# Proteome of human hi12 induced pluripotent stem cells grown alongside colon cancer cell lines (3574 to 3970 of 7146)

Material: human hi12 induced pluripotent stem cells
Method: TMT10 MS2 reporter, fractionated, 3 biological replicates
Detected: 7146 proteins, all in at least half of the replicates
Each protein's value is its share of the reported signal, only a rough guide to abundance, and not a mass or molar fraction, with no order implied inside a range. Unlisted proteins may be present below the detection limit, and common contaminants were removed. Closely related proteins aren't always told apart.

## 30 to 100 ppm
{"gene": "AAMDC", "protein": "Mth938 domain-containing protein"}
{"gene": "ABCB6", "protein": "ATP-binding cassette sub-family B member 6"}
{"gene": "ABHD17B", "protein": "Alpha/beta hydrolase domain-containing protein 17B"}
{"gene": "ABL1", "protein": "Tyrosine-protein kinase ABL1"}
{"gene": "ACOX1", "protein": "Peroxisomal acyl-coenzyme A oxidase 1"}
{"gene": "ACSL1", "protein": "Long-chain-fatty-acid--CoA ligase 1"}
{"gene": "AIDA", "protein": "Axin interactor, dorsalization-associated protein"}
{"gene": "AIP", "protein": "AH receptor-interacting protein"}
{"gene": "ALG1", "protein": "Chitobiosyldiphosphodolichol beta-mannosyltransferase"}
{"gene": "ALKBH5", "protein": "RNA demethylase ALKBH5"}
{"gene": "APAF1", "protein": "Apoptotic protease-activating factor 1"}
{"gene": "ARAF", "protein": "Serine/threonine-protein kinase A-Raf"}
{"gene": "ARF4", "protein": "ADP-ribosylation factor 4"}
{"gene": "ARHGAP11A", "protein": "Rho GTPase-activating protein 11A"}
{"gene": "ARMC10", "protein": "Armadillo repeat-containing protein 10"}
{"gene": "ARMT1", "protein": "Damage-control phosphatase ARMT1"}
{"gene": "ARPC3", "protein": "Actin-related protein 2/3 complex subunit 3"}
{"gene": "ASCC1", "protein": "Activating signal cointegrator 1 complex subunit 1"}
{"gene": "ASCC2", "protein": "Activating signal cointegrator 1 complex subunit 2"}
{"gene": "ATP5MK", "protein": "ATP synthase F(0) complex subunit k, mitochondrial"}
{"gene": "ATP5PF", "protein": "ATP synthase peripheral stalk subunit F6, mitochondrial"}
{"gene": "ATP6V1D", "protein": "V-type proton ATPase subunit D"}
{"gene": "BABAM2", "protein": "BRISC and BRCA1-A complex member 2"}
{"gene": "BAG3", "protein": "BAG family molecular chaperone regulator 3"}
{"gene": "BAG4", "protein": "BAG family molecular chaperone regulator 4"}
{"gene": "BCKDHA", "protein": "2-oxoisovalerate dehydrogenase subunit alpha, mitochondrial"}
{"gene": "BCL2L13", "protein": "Bcl-2-like protein 13"}
{"gene": "BPNT1", "protein": "3'(2'),5'-bisphosphate nucleotidase 1"}
{"gene": "C2CD5", "protein": "C2 domain-containing protein 5"}
{"gene": "CADM4", "protein": "Cell adhesion molecule 4"}
{"gene": "CAMLG", "protein": "Guided entry of tail-anchored proteins factor CAMLG"}
{"gene": "CAP2", "protein": "Adenylyl cyclase-associated protein 2"}
{"gene": "CARHSP1", "protein": "Calcium-regulated heat-stable protein 1"}
{"gene": "CAV1", "protein": "Caveolin-1"}
{"gene": "CCDC138", "protein": "Coiled-coil domain-containing protein 138"}
{"gene": "CCDC186", "protein": "Coiled-coil domain-containing protein 186"}
{"gene": "CCDC22", "protein": "Coiled-coil domain-containing protein 22"}
{"gene": "CCDC93", "protein": "Coiled-coil domain-containing protein 93"}
{"gene": "CCNT1", "protein": "Cyclin-T1"}
{"gene": "CDC6", "protein": "Cell division control protein 6 homolog"}
{"gene": "CDH2", "protein": "Cadherin-2"}
{"gene": "CDK7", "protein": "Cyclin-dependent kinase 7"}
{"gene": "CDK9", "protein": "Cyclin-dependent kinase 9"}
{"gene": "CDYL", "protein": "Chromodomain Y-like protein"}
{"gene": "CELF2", "protein": "CUGBP Elav-like family member 2"}
{"gene": "CEP250", "protein": "Centrosome-associated protein CEP250"}
{"gene": "CGAS", "protein": "Cyclic GMP-AMP synthase"}
{"gene": "CIAO1", "protein": "Probable cytosolic iron-sulfur protein assembly protein CIAO1"}
{"gene": "CIR1", "protein": "Corepressor interacting with RBPJ 1"}
{"gene": "CISD1", "protein": "CDGSH iron-sulfur domain-containing protein 1"}
{"gene": "CISD2", "protein": "CDGSH iron-sulfur domain-containing protein 2"}
{"gene": "CLCC1", "protein": "Chloride channel CLIC-like protein 1"}
{"gene": "CMPK1", "protein": "UMP-CMP kinase"}
{"gene": "CNMD", "protein": "Leukocyte cell-derived chemotaxin 1"}
{"gene": "CNOT4", "protein": "CCR4-NOT transcription complex subunit 4"}
{"gene": "COA6", "protein": "Cytochrome c oxidase assembly factor 6 homolog"}
{"gene": "COG7", "protein": "Conserved oligomeric Golgi complex subunit 7"}
{"gene": "COMT", "protein": "Catechol O-methyltransferase"}
{"gene": "COPS7B", "protein": "COP9 signalosome complex subunit 7b"}
{"gene": "CPAP", "protein": "Centrosomal P4.1-associated protein"}
{"gene": "CRABP2", "protein": "Cellular retinoic acid-binding protein 2"}
{"gene": "CRACD", "protein": "Capping protein-inhibiting regulator of actin dynamics"}
{"gene": "CRLF3", "protein": "Cytokine receptor-like factor 3"}
{"gene": "CSNK1G1/CSNK1G3", "protein": "Casein kinase I isoform gamma-1"}
{"gene": "CTSV", "protein": "Cathepsin L2"}
{"gene": "CTU2", "protein": "Cytoplasmic tRNA 2-thiolation protein 2"}
{"gene": "CUTA", "protein": "Protein CutA"}
{"gene": "CYB5R2", "protein": "NADH-cytochrome b5 reductase 2"}
{"gene": "CYFIP2", "protein": "Cytoplasmic FMR1-interacting protein 2"}
{"gene": "DCTN5", "protein": "Dynactin subunit 5"}
{"gene": "DDX19B", "protein": "ATP-dependent RNA helicase DDX19B"}
{"gene": "DENND4C", "protein": "DENN domain-containing protein 4C"}
{"gene": "DHODH", "protein": "Dihydroorotate dehydrogenase (quinone), mitochondrial"}
{"gene": "DHPS", "protein": "Deoxyhypusine synthase"}
{"gene": "DHRS11", "protein": "Dehydrogenase/reductase SDR family member 11"}
{"gene": "DIAPH2", "protein": "Protein diaphanous homolog 2"}
{"gene": "DIPK2A", "protein": "Divergent protein kinase domain 2A"}
{"gene": "DIS3L", "protein": "DIS3-like exonuclease 1"}
{"gene": "DMAP1", "protein": "DNA methyltransferase 1-associated protein 1"}
{"gene": "DMXL1", "protein": "DmX-like protein 1"}
{"gene": "DNA2", "protein": "DNA replication ATP-dependent helicase/nuclease DNA2"}
{"gene": "DNAAF2", "protein": "Protein kintoun"}
{"gene": "DNAJC16", "protein": "DnaJ homolog subfamily C member 16"}
{"gene": "DNAJC19", "protein": "Mitochondrial import inner membrane translocase subunit TIM14"}
{"gene": "DNPEP", "protein": "Aspartyl aminopeptidase"}
{"gene": "DNTTIP1", "protein": "Deoxynucleotidyltransferase terminal-interacting protein 1"}
{"gene": "DPY30", "protein": "Protein dpy-30 homolog"}
{"gene": "DSCC1", "protein": "Sister chromatid cohesion protein DCC1"}
{"gene": "EARS2", "protein": "Nondiscriminating glutamyl-tRNA synthetase EARS2, mitochondrial"}
{"gene": "EEF1E1", "protein": "Eukaryotic translation elongation factor 1 epsilon-1"}
{"gene": "EFL1", "protein": "Elongation factor-like GTPase 1"}
{"gene": "EFR3A", "protein": "Protein EFR3 homolog A"}
{"gene": "EIF1AD", "protein": "Probable RNA-binding protein EIF1AD"}
{"gene": "EIF3K", "protein": "Eukaryotic translation initiation factor 3 subunit K"}
{"gene": "ELP4", "protein": "Elongator complex protein 4"}
{"gene": "EMC10", "protein": "ER membrane protein complex subunit 10"}
{"gene": "EMC8", "protein": "ER membrane protein complex subunit 8"}
{"gene": "EPN1", "protein": "Epsin-1"}
{"gene": "ERAP1", "protein": "Endoplasmic reticulum aminopeptidase 1"}
{"gene": "ERCC3", "protein": "General transcription and DNA repair factor IIH helicase/translocase subunit XPB"}
{"gene": "ERCC5", "protein": "DNA excision repair protein ERCC-5"}
{"gene": "ESD", "protein": "S-formylglutathione hydrolase"}
{"gene": "EYA3", "protein": "Protein phosphatase EYA3"}
{"gene": "FAH", "protein": "Fumarylacetoacetase"}
{"gene": "FAHD1", "protein": "Oxaloacetate tautomerase FAHD1, mitochondrial"}
{"gene": "FAHD2A/FAHD2B", "protein": "Oxaloacetate tautomerase FAHD2A, mitochondrial"}
{"gene": "FAM76A", "protein": "Protein FAM76A"}
{"gene": "FAM83B", "protein": "Protein FAM83B"}
{"gene": "FAM83D", "protein": "Protein FAM83D"}
{"gene": "FAM98A", "protein": "Protein FAM98A"}
{"gene": "FBRSL1", "protein": "Fibrosin-1-like protein"}
{"gene": "FBXL19", "protein": "F-box/LRR-repeat protein 19"}
{"gene": "FBXL6", "protein": "F-box/LRR-repeat protein 6"}
{"gene": "FBXO30", "protein": "F-box only protein 30"}
{"gene": "FKBP9", "protein": "Peptidyl-prolyl cis-trans isomerase FKBP9"}
{"gene": "FRA10AC1", "protein": "Protein FRA10AC1"}
{"gene": "FRMD8", "protein": "FERM domain-containing protein 8"}
{"gene": "FUNDC2", "protein": "FUN14 domain-containing protein 2"}
{"gene": "GBA1", "protein": "Lysosomal acid glucosylceramidase"}
{"gene": "GDI1", "protein": "Rab GDP dissociation inhibitor alpha"}
{"gene": "GGH", "protein": "Gamma-glutamyl hydrolase"}
{"gene": "GIPC1", "protein": "PDZ domain-containing protein GIPC1"}
{"gene": "GMEB2", "protein": "Glucocorticoid modulatory element-binding protein 2"}
{"gene": "GNA13", "protein": "Guanine nucleotide-binding protein subunit alpha-13"}
{"gene": "GNAI3", "protein": "Guanine nucleotide-binding protein G(i) subunit alpha-3"}
{"gene": "GOLIM4", "protein": "Golgi integral membrane protein 4"}
{"gene": "GOLM2", "protein": "Protein GOLM2"}
{"gene": "GPM6B", "protein": "Glycoprotein M6B"}
{"gene": "GRHL2", "protein": "Grainyhead-like protein 2 homolog"}
{"gene": "GSTO1", "protein": "Glutathione S-transferase omega-1"}
{"gene": "GTF2A2", "protein": "Transcription initiation factor IIA subunit 2"}
{"gene": "GUF1", "protein": "Translation factor GUF1, mitochondrial"}
{"gene": "GYG2", "protein": "Glycogenin-2"}
{"gene": "GYS1", "protein": "Glycogen [starch] synthase, muscle"}
{"gene": "H2AC21", "protein": "Histone H2A type 2-B"}
{"gene": "H2BC11", "protein": "Histone H2B type 1-J"}
{"gene": "HARS2", "protein": "Histidine--tRNA ligase, mitochondrial"}
{"gene": "HAUS1", "protein": "HAUS augmin-like complex subunit 1"}
{"gene": "HAUS8", "protein": "HAUS augmin-like complex subunit 8"}
{"gene": "HEBP2", "protein": "Heme-binding protein 2"}
{"gene": "HECTD3", "protein": "E3 ubiquitin-protein ligase HECTD3"}
{"gene": "HERC1", "protein": "Probable E3 ubiquitin-protein ligase HERC1"}
{"gene": "HERC5", "protein": "E3 ISG15--protein ligase HERC5"}
{"gene": "HEXIM1", "protein": "Protein HEXIM1"}
{"gene": "HIRIP3", "protein": "HIRA-interacting protein 3"}
{"gene": "HMG20A", "protein": "High mobility group protein 20A"}
{"gene": "HOMER1", "protein": "Homer protein homolog 1"}
{"gene": "HRAS", "protein": "GTPase HRas"}
{"gene": "HSDL2", "protein": "Hydroxysteroid dehydrogenase-like protein 2"}
{"gene": "HSPA13", "protein": "Heat shock 70 kDa protein 13"}
{"gene": "HSPA6/HSPA7", "protein": "Heat shock 70 kDa protein 6"}
{"gene": "IAH1", "protein": "Isoamyl acetate-hydrolyzing esterase 1 homolog"}
{"gene": "IFRD2", "protein": "Interferon-related developmental regulator 2"}
{"gene": "IFT27", "protein": "Intraflagellar transport protein 27 homolog"}
{"gene": "IKBKB", "protein": "Inhibitor of nuclear factor kappa-B kinase subunit beta"}
{"gene": "IMP4", "protein": "U3 small nucleolar ribonucleoprotein protein IMP4"}
{"gene": "ING5", "protein": "Inhibitor of growth protein 5"}
{"gene": "ISCA2", "protein": "Iron-sulfur cluster assembly 2 homolog, mitochondrial"}
{"gene": "ITCH", "protein": "E3 ubiquitin-protein ligase Itchy homolog"}
{"gene": "KANK2", "protein": "KN motif and ankyrin repeat domain-containing protein 2"}
{"gene": "KANSL1", "protein": "KAT8 regulatory NSL complex subunit 1"}
{"gene": "KAT14", "protein": "Cysteine-rich protein 2-binding protein"}
{"gene": "KAT2A", "protein": "Histone acetyltransferase KAT2A"}
{"gene": "KAT8", "protein": "Histone acetyltransferase KAT8"}
{"gene": "KATNB1", "protein": "Katanin p80 WD40 repeat-containing subunit B1"}
{"gene": "KBTBD8", "protein": "Kelch repeat and BTB domain-containing protein 8"}
{"gene": "KHDC4", "protein": "KH homology domain-containing protein 4"}
{"gene": "KIAA0319L", "protein": "Dyslexia-associated protein KIAA0319-like protein"}
{"gene": "KIF13B", "protein": "Kinesin-like protein KIF13B"}
{"gene": "KIF18B", "protein": "Kinesin-like protein KIF18B"}
{"gene": "KLRG2", "protein": "Killer cell lectin-like receptor subfamily G member 2"}
{"gene": "KYAT3", "protein": "Kynurenine--oxoglutarate transaminase 3"}
{"gene": "LANCL2", "protein": "LanC-like protein 2"}
{"gene": "LCK", "protein": "Tyrosine-protein kinase Lck"}
{"gene": "LDAH", "protein": "Lipid droplet-associated hydrolase"}
{"gene": "LENG1", "protein": "Leukocyte receptor cluster member 1"}
{"gene": "LGMN", "protein": "Legumain"}
{"gene": "LIMD2", "protein": "LIM domain-containing protein 2"}
{"gene": "LLPH", "protein": "Protein LLP homolog"}
{"gene": "LRIF1", "protein": "Ligand-dependent nuclear receptor-interacting factor 1"}
{"gene": "LRRC41", "protein": "Leucine-rich repeat-containing protein 41"}
{"gene": "LRRC45", "protein": "Leucine-rich repeat-containing protein 45"}
{"gene": "LRSAM1", "protein": "E3 ubiquitin-protein ligase LRSAM1"}
{"gene": "LZIC", "protein": "Protein LZIC"}
{"gene": "LZTS2", "protein": "Leucine zipper putative tumor suppressor 2"}
{"gene": "MACO1", "protein": "Macoilin"}
{"gene": "MACROH2A1", "protein": "Core histone macro-H2A.1"}
{"gene": "MAN2B1", "protein": "Lysosomal alpha-mannosidase"}
{"gene": "MAP4K3", "protein": "Mitogen-activated protein kinase kinase kinase kinase 3"}
{"gene": "MBD4", "protein": "Methyl-CpG-binding domain protein 4"}
{"gene": "MCTS1/MCTS2", "protein": "Malignant T-cell-amplified sequence 1"}
{"gene": "MED16", "protein": "Mediator of RNA polymerase II transcription subunit 16"}
{"gene": "MELK", "protein": "Maternal embryonic leucine zipper kinase"}
{"gene": "METTL5", "protein": "rRNA N(6)-adenosine-methyltransferase METTL5"}
{"gene": "MEX3A", "protein": "RNA-binding protein MEX3A"}
{"gene": "MID1", "protein": "E3 ubiquitin-protein ligase Midline-1"}
{"gene": "MINDY3", "protein": "Ubiquitin carboxyl-terminal hydrolase MINDY-3"}
{"gene": "MLLT1", "protein": "Protein ENL"}
{"gene": "MMP15", "protein": "Matrix metalloproteinase-15"}
{"gene": "MND1", "protein": "Meiotic nuclear division protein 1 homolog"}
{"gene": "MRC2", "protein": "C-type mannose receptor 2"}
{"gene": "MRPL15", "protein": "Large ribosomal subunit protein uL15m"}
{"gene": "MRPL19", "protein": "Large ribosomal subunit protein bL19m"}
{"gene": "MRPL2", "protein": "Large ribosomal subunit protein uL2m"}
{"gene": "MRPL28", "protein": "Large ribosomal subunit protein bL28m"}
{"gene": "MRPS21", "protein": "Small ribosomal subunit protein bS21m"}
{"gene": "MRPS28", "protein": "Small ribosomal subunit protein bS1m"}
{"gene": "MTF2", "protein": "Metal-response element-binding transcription factor 2"}
{"gene": "MTMR9", "protein": "Myotubularin-related protein 9"}
{"gene": "MTO1", "protein": "5-taurinomethyluridine-[tRNA] synthase subunit MTO1, mitochondrial"}
{"gene": "MYO5C", "protein": "Unconventional myosin-Vc"}
{"gene": "NAGK", "protein": "N-acetyl-D-glucosamine kinase"}
{"gene": "NAXE", "protein": "NAD(P)H-hydrate epimerase"}
{"gene": "NBEAL2", "protein": "Neurobeachin-like protein 2"}
{"gene": "NDC1", "protein": "Nucleoporin NDC1"}
{"gene": "NDUFB9", "protein": "NADH dehydrogenase [ubiquinone] 1 beta subcomplex subunit 9"}
{"gene": "NDUFC2", "protein": "NADH dehydrogenase [ubiquinone] 1 subunit C2"}
{"gene": "NDUFV2", "protein": "NADH dehydrogenase [ubiquinone] flavoprotein 2, mitochondrial"}
{"gene": "NEK4", "protein": "Serine/threonine-protein kinase Nek4"}
{"gene": "NEO1", "protein": "Neogenin"}
{"gene": "NFAT5", "protein": "Nuclear factor of activated T-cells 5"}
{"gene": "NHERF2", "protein": "Na(+)/H(+) exchange regulatory cofactor NHE-RF2"}
{"gene": "NIT2", "protein": "Omega-amidase NIT2"}
{"gene": "NLRX1", "protein": "NLR family member X1"}
{"gene": "NOC4L", "protein": "Nucleolar complex protein 4 homolog"}
{"gene": "NOL12", "protein": "Nucleolar protein 12"}
{"gene": "NOP10", "protein": "H/ACA ribonucleoprotein complex subunit 3"}
{"gene": "NSMCE2", "protein": "E3 SUMO-protein ligase NSE2"}
{"gene": "NSMCE4A", "protein": "Non-structural maintenance of chromosomes element 4 homolog A"}
{"gene": "NSUN5", "protein": "28S rRNA (cytosine-C(5))-methyltransferase"}
{"gene": "NTMT1", "protein": "N-terminal Xaa-Pro-Lys N-methyltransferase 1"}
{"gene": "NUCB2", "protein": "Nucleobindin-2"}
{"gene": "NUDCD2", "protein": "NudC domain-containing protein 2"}
{"gene": "NUDT12", "protein": "NAD-capped RNA hydrolase NUDT12"}
{"gene": "NUS1", "protein": "Dehydrodolichyl diphosphate synthase complex subunit NUS1"}
{"gene": "NUTF2", "protein": "Nuclear transport factor 2"}
{"gene": "OGFR", "protein": "Opioid growth factor receptor"}
{"gene": "OSBPL3", "protein": "Oxysterol-binding protein-related protein 3"}
{"gene": "OTUD4", "protein": "OTU domain-containing protein 4"}
{"gene": "OTUD6B", "protein": "Deubiquitinase OTUD6B"}
{"gene": "OXR1", "protein": "Oxidation resistance protein 1"}
{"gene": "PAFAH1B2", "protein": "Platelet-activating factor acetylhydrolase IB subunit alpha2"}
{"gene": "PALM", "protein": "Paralemmin-1"}
{"gene": "PCMT1", "protein": "Protein-L-isoaspartate(D-aspartate) O-methyltransferase"}
{"gene": "PDCD6", "protein": "Programmed cell death protein 6"}
{"gene": "PDCD7", "protein": "Programmed cell death protein 7"}
{"gene": "PDE4DIP", "protein": "Myomegalin"}
{"gene": "PEAK1", "protein": "Inactive tyrosine-protein kinase PEAK1"}
{"gene": "PI4KA", "protein": "Phosphatidylinositol 4-kinase alpha"}
{"gene": "PIK3R2", "protein": "Phosphatidylinositol 3-kinase regulatory subunit beta"}
{"gene": "PIN4", "protein": "Peptidyl-prolyl cis-trans isomerase NIMA-interacting 4"}
{"gene": "PKD2", "protein": "Polycystin-2"}
{"gene": "PKN2", "protein": "Serine/threonine-protein kinase N2"}
{"gene": "POLB", "protein": "DNA polymerase beta"}
{"gene": "POLR2G", "protein": "DNA-directed RNA polymerase II subunit RPB7"}
{"gene": "POLR2I", "protein": "DNA-directed RNA polymerase II subunit RPB9"}
{"gene": "PPCS", "protein": "Phosphopantothenate--cysteine ligase"}
{"gene": "PPHLN1", "protein": "Periphilin 1"}
{"gene": "PPIF", "protein": "Peptidyl-prolyl cis-trans isomerase F, mitochondrial"}
{"gene": "PPM1F", "protein": "Protein phosphatase 1F"}
{"gene": "PPP1R12C", "protein": "Protein phosphatase 1 regulatory subunit 12C"}
{"gene": "PPP1R2/PPP1R2B", "protein": "Protein phosphatase inhibitor 2"}
{"gene": "PPP1R7", "protein": "Protein phosphatase 1 regulatory subunit 7"}
{"gene": "PPP6R1", "protein": "Serine/threonine-protein phosphatase 6 regulatory subunit 1"}
{"gene": "PRDX4", "protein": "Peroxiredoxin-4"}
{"gene": "PRKCI", "protein": "Protein kinase C iota type"}
{"gene": "PRKCQ", "protein": "Protein kinase C theta type"}
{"gene": "PSPH", "protein": "Phosphoserine phosphatase"}
{"gene": "PTPN14", "protein": "Tyrosine-protein phosphatase non-receptor type 14"}
{"gene": "QPCTL", "protein": "Glutaminyl-peptide cyclotransferase-like protein"}
{"gene": "QTRT1", "protein": "Queuine tRNA-ribosyltransferase catalytic subunit 1"}
{"gene": "R3HCC1L", "protein": "Coiled-coil domain-containing protein R3HCC1L"}
{"gene": "RAB5C", "protein": "Ras-related protein Rab-5C"}
{"gene": "RAB8B", "protein": "Ras-related protein Rab-8B"}
{"gene": "RABAC1", "protein": "Prenylated Rab acceptor protein 1"}
{"gene": "RAD54L2", "protein": "Helicase ARIP4"}
{"gene": "RALGAPB", "protein": "Ral GTPase-activating protein subunit beta"}
{"gene": "RAP1GDS1", "protein": "Rap1 GTPase-GDP dissociation stimulator 1"}
{"gene": "RASA1", "protein": "Ras GTPase-activating protein 1"}
{"gene": "RAVER2", "protein": "Ribonucleoprotein PTB-binding 2"}
{"gene": "RBIS", "protein": "Ribosomal biogenesis factor"}
{"gene": "RBMX2", "protein": "RNA-binding motif protein, X-linked 2"}
{"gene": "RBSN", "protein": "Rabenosyn-5"}
{"gene": "RDH14", "protein": "Retinol dehydrogenase 14"}
{"gene": "RER1", "protein": "Protein RER1"}
{"gene": "RERE", "protein": "Arginine-glutamic acid dipeptide repeats protein"}
{"gene": "RGPD8", "protein": "RANBP2-like and GRIP domain-containing protein 8"}
{"gene": "RHOG", "protein": "Rho-related GTP-binding protein RhoG"}
{"gene": "RHOT2", "protein": "Mitochondrial Rho GTPase 2"}
{"gene": "RIOK2", "protein": "Serine/threonine-protein kinase RIO2"}
{"gene": "RMND5A", "protein": "E3 ubiquitin-protein transferase RMND5A"}
{"gene": "RNF138", "protein": "E3 ubiquitin-protein ligase RNF138"}
{"gene": "RNF181", "protein": "E3 ubiquitin-protein ligase RNF181"}
{"gene": "RNF25", "protein": "E3 ubiquitin-protein ligase RNF25"}
{"gene": "RP2", "protein": "Protein XRP2"}
{"gene": "RPAIN", "protein": "RPA-interacting protein"}
{"gene": "RPAP1", "protein": "RNA polymerase II-associated protein 1"}
{"gene": "RPAP2", "protein": "Putative RNA polymerase II subunit B1 CTD phosphatase RPAP2"}
{"gene": "RPF1", "protein": "Ribosome production factor 1"}
{"gene": "RPL38", "protein": "Large ribosomal subunit protein eL38"}
{"gene": "RPL7L1", "protein": "Ribosomal protein uL30-like"}
{"gene": "RPS19BP1", "protein": "Active regulator of SIRT1"}
{"gene": "RPS6KA4", "protein": "Ribosomal protein S6 kinase alpha-4"}
{"gene": "RPTOR", "protein": "Regulatory-associated protein of mTOR"}
{"gene": "RPUSD3", "protein": "Mitochondrial mRNA pseudouridine synthase RPUSD3"}
{"gene": "RSRC1", "protein": "Serine/Arginine-related protein 53"}
{"gene": "RTN3", "protein": "Reticulon-3"}
{"gene": "RWDD1", "protein": "RWD domain-containing protein 1"}
{"gene": "RXRB", "protein": "Retinoic acid receptor RXR-beta"}
{"gene": "SASS6", "protein": "Spindle assembly abnormal protein 6 homolog"}
{"gene": "SATB1", "protein": "DNA-binding protein SATB1"}
{"gene": "SCAMP3", "protein": "Secretory carrier-associated membrane protein 3"}
{"gene": "SH3BP4", "protein": "SH3 domain-binding protein 4"}
{"gene": "SHMT1", "protein": "Serine hydroxymethyltransferase, cytosolic"}
{"gene": "SIKE1", "protein": "Suppressor of IKBKE 1"}
{"gene": "SIL1", "protein": "Nucleotide exchange factor SIL1"}
{"gene": "SLAIN2", "protein": "SLAIN motif-containing protein 2"}
{"gene": "SLC12A7", "protein": "Solute carrier family 12 member 7"}
{"gene": "SLC20A1", "protein": "Sodium-dependent phosphate transporter 1"}
{"gene": "SLC35A4", "protein": "SLC35A4 upstream open reading frame protein"}
{"gene": "SMAD2", "protein": "Mothers against decapentaplegic homolog 2"}
{"gene": "SMCR8", "protein": "Guanine nucleotide exchange protein SMCR8"}
{"gene": "SMYD5", "protein": "Protein-lysine N-trimethyltransferase SMYD5"}
{"gene": "SNX17", "protein": "Sorting nexin-17"}
{"gene": "SNX29", "protein": "Sorting nexin-29"}
{"gene": "SOS1", "protein": "Son of sevenless homolog 1"}
{"gene": "SP4", "protein": "Transcription factor Sp4"}
{"gene": "SPINT2", "protein": "Kunitz-type protease inhibitor 2"}
{"gene": "STAG1", "protein": "Cohesin subunit SA-1"}
{"gene": "STAM2", "protein": "Signal transducing adapter molecule 2"}
{"gene": "STEEP1", "protein": "STING ER exit protein"}
{"gene": "STK33", "protein": "Serine/threonine-protein kinase 33"}
{"gene": "STMN3", "protein": "Stathmin-3"}
{"gene": "STX12", "protein": "Syntaxin-12"}
{"gene": "STX6", "protein": "Syntaxin-6"}
{"gene": "STXBP6", "protein": "Syntaxin-binding protein 6"}
{"gene": "SUCLG1", "protein": "Succinate--CoA ligase [ADP/GDP-forming] subunit alpha, mitochondrial"}
{"gene": "SUV39H1", "protein": "Histone-lysine N-methyltransferase SUV39H1"}
{"gene": "SZRD1", "protein": "SUZ RNA-binding domain-containing"}
{"gene": "TAB2", "protein": "TGF-beta-activated kinase 1 and MAP3K7-binding protein 2"}
{"gene": "TACC2", "protein": "Transforming acidic coiled-coil-containing protein 2"}
{"gene": "TAF6L", "protein": "TAF6-like RNA polymerase II p300/CBP-associated factor-associated factor 65 kDa subunit 6L"}
{"gene": "TAMM41", "protein": "Phosphatidate cytidylyltransferase, mitochondrial"}
{"gene": "TARS2", "protein": "Threonine--tRNA ligase, mitochondrial"}
{"gene": "TCAF1", "protein": "TRPM8 channel-associated factor 1"}
{"gene": "TFB2M", "protein": "Dimethyladenosine transferase 2, mitochondrial"}
{"gene": "TFE3", "protein": "Transcription factor E3"}
{"gene": "THAP12", "protein": "52 kDa repressor of the inhibitor of the protein kinase"}
{"gene": "TIMM10", "protein": "Mitochondrial import inner membrane translocase subunit Tim10"}
{"gene": "TIMM21", "protein": "Mitochondrial import inner membrane translocase subunit Tim21"}
{"gene": "TIMM8B", "protein": "Mitochondrial import inner membrane translocase subunit Tim8 B"}
{"gene": "TIMM9", "protein": "Mitochondrial import inner membrane translocase subunit Tim9"}
{"gene": "TLK2", "protein": "Serine/threonine-protein kinase tousled-like 2"}
{"gene": "TMEFF1", "protein": "Tomoregulin-1"}
{"gene": "TMEM11", "protein": "Transmembrane protein 11, mitochondrial"}
{"gene": "TNS3", "protein": "Tensin-3"}
{"gene": "TOE1", "protein": "Target of EGR1 protein 1"}
{"gene": "TOLLIP", "protein": "Toll-interacting protein"}
{"gene": "TOMM22", "protein": "Mitochondrial import receptor subunit TOM22 homolog"}
{"gene": "TPD52", "protein": "Tumor protein D52"}
{"gene": "TRAF7", "protein": "E3 ubiquitin-protein ligase TRAF7"}
{"gene": "TRAPPC13", "protein": "Trafficking protein particle complex subunit 13"}
{"gene": "TRAPPC3", "protein": "Trafficking protein particle complex subunit 3"}
{"gene": "TRAPPC4", "protein": "Trafficking protein particle complex subunit 4"}
{"gene": "TRIM56", "protein": "E3 ubiquitin-protein ligase TRIM56"}
{"gene": "TSC1", "protein": "Hamartin"}
{"gene": "TTI2", "protein": "TELO2-interacting protein 2"}
{"gene": "TUBA4A", "protein": "Tubulin alpha-4A chain"}
{"gene": "TUBB2A", "protein": "Tubulin beta-2A chain"}
{"gene": "TUBB4A", "protein": "Tubulin beta-4A chain"}
{"gene": "TUBG1/TUBG2", "protein": "Tubulin gamma-1 chain"}
{"gene": "UBAP1", "protein": "Ubiquitin-associated protein 1"}
{"gene": "UBE2D3", "protein": "Ubiquitin-conjugating enzyme E2 D3"}
{"gene": "UBE2G1", "protein": "Ubiquitin-conjugating enzyme E2 G1"}
{"gene": "UBE2R2", "protein": "Ubiquitin-conjugating enzyme E2 R2"}
{"gene": "UBE3C", "protein": "Ubiquitin-protein ligase E3C"}
{"gene": "UBXN6", "protein": "UBX domain-containing protein 6"}
{"gene": "USE1", "protein": "Vesicle transport protein USE1"}
{"gene": "USF2", "protein": "Upstream stimulatory factor 2"}
{"gene": "VRK2", "protein": "Serine/threonine-protein kinase VRK2"}
{"gene": "WAC", "protein": "WW domain-containing adapter protein with coiled-coil"}
{"gene": "WBP4", "protein": "WW domain-binding protein 4"}
{"gene": "WDR59", "protein": "GATOR2 complex protein WDR59"}
{"gene": "WDR91", "protein": "WD repeat-containing protein 91"}
{"gene": "WWP2", "protein": "NEDD4-like E3 ubiquitin-protein ligase WWP2"}
{"gene": "XPO6", "protein": "Exportin-6"}
{"gene": "YES1", "protein": "Tyrosine-protein kinase Yes"}
{"gene": "ZBED5", "protein": "Zinc finger BED domain-containing protein 5"}
{"gene": "ZC3H3", "protein": "Zinc finger CCCH domain-containing protein 3"}
{"gene": "ZC4H2", "protein": "Zinc finger C4H2 domain-containing protein"}
{"gene": "ZFYVE1", "protein": "Zinc finger FYVE domain-containing protein 1"}
{"gene": "ZMIZ1", "protein": "Zinc finger MIZ domain-containing protein 1"}
{"gene": "ZNF143", "protein": "Zinc finger protein 143"}
{"gene": "ZNF330", "protein": "Zinc finger protein 330"}
{"gene": "ZNF589", "protein": "Zinc finger protein 589"}
{"gene": "ZNF770", "protein": "Zinc finger protein 770"}
{"gene": "ZW10", "protein": "Centromere/kinetochore protein zw10 homolog"}